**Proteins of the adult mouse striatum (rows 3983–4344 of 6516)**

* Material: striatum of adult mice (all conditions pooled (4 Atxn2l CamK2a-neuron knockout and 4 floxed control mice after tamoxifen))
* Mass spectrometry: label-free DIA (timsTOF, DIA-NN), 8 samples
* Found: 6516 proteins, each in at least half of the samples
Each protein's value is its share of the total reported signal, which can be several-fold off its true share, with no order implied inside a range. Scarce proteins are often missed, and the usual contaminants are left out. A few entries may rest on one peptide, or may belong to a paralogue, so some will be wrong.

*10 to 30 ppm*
Gene	Name	Matched species
AASS		
ABCC8		
ABHD3		
ABL1		
ACOX1		
ADARB1		
ADAT2		
ADCK1		
ADGRG1		
ADHFE1		
AIF1L		
ANAPC1		
ANKIB1		
ANKRD44		
AQP4		
ARHGAP24		
ARHGAP27		
ARHGEF26		
ARMC6		
ARMH3		
ARPC1B		
ASH2L		
ATG12		
B3GAT3		Parmotrema perforatum
BAG2		
BAX		
BAZ1B		
BCAR1		
BCKDK		
BDNF		
BLTP1		
BNIP1		
BNIP2		
BPTF		
C2orf69		
CAPN7		
CCDC51		
CCDC91		
CCDC92B		
CDH6		
CDK9		
CDKN2AIP		
CDS1		
CETN2		
CFAP20		
CIAO3		
CLEC16A		
CNIH2		
CNOT10		
COASY		
COG3		
COG4		
COMMD1		
COX14		
COX6A1		
CPEB4		
CRACDL		
CSNK1G3		
CTDP1		
CUX1		
CWC15		
CXADR		
CYSTM1		
DAB1		
DCC		
DDHD2		
DDRGK1		
DEPDC5		
DEPTOR		
DGUOK		
DIAPH2		
DMAP1		
DNAAF10		
DNAJC10		
DNAJC2		
DNER		
DOC2B		
DOCK11		
DPP9		
DSCAML1		
DTNB		
DUS3L		
EDC4		
EIF2D		
EIF3K		
ELAVL4		
ENPP5		
EPHB3		
EPHX1		
ERGIC3		
ERLEC1		
ERLIN1		
EVA1A		
EVI5		
FABP7		
FAHD1		
Fam117b	F117B protein	Callaeas wilsoni
FAM184A	Family with sequence similarity 184 member Ab	Gadus morhua
FAM20B		
FAM50A		
FBXL20		
FBXO10		
FBXO42		
FBXO44		
FEN1		
FHL2		
FKBP15		
FLRT3		
FOLH1		
FRMD5		
GBF1		
GNB3		
GOLGA5		
GOSR2		
GPAM		
GPC4		
GPSM2		
GRB10		
GRID1		
GRIK2		
GRIN3A		
GTDC1		
GTF2B		
GTF2F1		
HAX1		
HDAC4		
HDAC8		
HDDC3		
HDGFL2		
HMGCS2		
HOMER3		
HS6ST2		
HSD17B13		
HTR1B		
IDS		
IFT46		
IGBP1		
IL1RAP		
INIP		
INPP5J		
INPPL1		
INTS1		
IPO4		
IQGAP2		
ISY1		
ITGA1		
ITGB2		
ITIH5		
JAGN1		
KCNIP3		
KHDRBS2		
KIAA0930	Uncharacterized protein KIAA0930 homolog isoform X3	Ursus maritimus
KIAA1191	KIAA1191 isoform 8	Pongo abelii
KIAA1549	KIAA1549	Nothobranchius korthausae
KIFC2		
KRT8		
LAMB1		
LAMTOR5		
LARP6		
LMTK3		
LRFN5		
LRP1B		
LRTM2		
LSM6		
LUZP2		
LZTS3		
MAGED2		
MAK16		
MAP3K13		
MAP4K2		
MAP4K5		
MAPK8		
MAPKAP1		
MAPKAPK5		
MBNL2		
MCF2L		
MDGA1		
MED1		
MIB1		
MID1IP1		
MKLN1		
MOGS		
MRPL2		
MRPL22		
MRPL49		
MRPS9		
MSI1		
MTM1		
MTMR12		
MTMR6		
MTSS2		
MUL1		
MYL9		
MYO1C		
NAA38		
NCOA5		
NDUFAF7		
NENF		
NETO1		
NFAT5		
NSMF		
NTNG1		
NUBPL		
NUP43		
NUP54		
NXF1		
NXPH1		
OLFM2		
OTUD7A		
PAPSS2		
PATJ		
PBRM1		
PCDH17		
PCDHAC2		
PDCD4		
PDE8A		
PDRG1		
PDS5A		
PHLDA1		
PHOSPHO1		
PLEKHA2		
PLEKHA7		
PMCH		
PMVK		
POLB		
POLD1		
POLR1C		
PPIL3		
PPP1R10		
PPP3CC		
PRCC		
PREB		
PRKAB1		
PRKD1		
PRNP		
PRPF40B		
PRRC2B		
PSD2		
PSMD10		
PTPN6		
PXN		
R3HDM2		
RAB27A		
RANBP6		
RAPGEFL1		
RARS2		
RASA2		
RB1CC1		
RBM10		
RBM45		
RCBTB1		
RETREG1		
RGS20		
RGS8		
RMC1		
RNF20		
RNF25		
RNF34		
RPAP3		
RPL37		
RPS6KA6		
RSPRY1		
RSRC1		
RSRC2		
S100a16	Protein S100	Cephalopterus ornatus
SAMD12		
SAMD14		
SARDH		
SBF2		
SCPEP1		
SDF2		
SEC16A		
SEPHS2		
SERPINB9		
SIDT1		
SKIC3		
SLC22A23		
SLC24A4		
SLC43A2		
SLC4A3		
SLC9A7		
SLITRK3		
SMARCA4		
SMPD1		
SMYD3		
SNX17		
SNX7		
SOS1		
SPOCK3		
SRPK1		
SRXN1		
SSU72		
STAG2		
STRADB		
STRIP1		
STRIP2		
STT3A		
STX3		
SUGCT		
SUPV3L1		
SWAP70		
SYNGR1		
SYNPO2		
TAF5L		
TAOK3		
TARS2		
TAX1BP3		
TBC1D22B		
TBL1XR1		
TENM3		
TEX10		
TGFB1I1		
THOC1		
THOC2		
THSD7A		
TLE5		
TLNRD1		
TMCC3		
TMEM132B	Transmembrane protein 132B	Canis lupus
TNKS1BP1		
TOMM40		
TOP2A		
TOR1A		
TPH1		
TPMT		
TRA2A		
TRIM23		
TRIM33		
TRIM67		
TRIP4		
TRMT61A		
TRMU		
TRPV2		
TSC2		
TSPAN15		
UAP1L1		
UBAP2		
UBE3B		
UBL7		
UBQLN4		
UBR2		
UBR3		
UBTD2		
UNC5A		
USE1		
USP10		
USP30		
USP48		
VAV3		
VIP		
VPS9D1		
VSTM2L		
WDR12		
WDR33		
WDR59		
WIPF2		
WIPF3		
XPO5		
XRCC1		
YBX3		
ZBTB20		
ZEB2		